# Schizosaccharomyces pombe kgd4 (Alpha-ketoglutarate dehydrogenase subunit 4, mitochondrial)

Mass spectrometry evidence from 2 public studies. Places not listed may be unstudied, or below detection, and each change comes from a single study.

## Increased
phosphate-free medium for 4 h vs before starvation, in Schizosaccharomyces pombe whole-cell lysates: 1.5x
phosphate-free medium for 8 h vs before starvation, in Schizosaccharomyces pombe whole-cell lysates: 2.3x
phosphate-free medium for 12 h vs before starvation, in Schizosaccharomyces pombe whole-cell lysates: 2.7x
phosphate-free medium for 24 h vs before starvation, in Schizosaccharomyces pombe whole-cell lysates: 3.3x

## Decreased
phosphate starvation for 12 h vs phosphate-replete medium, in culture medium of Schizosaccharomyces pombe cells grown in defined synthetic medium for 12 h: 2.7x (n=3)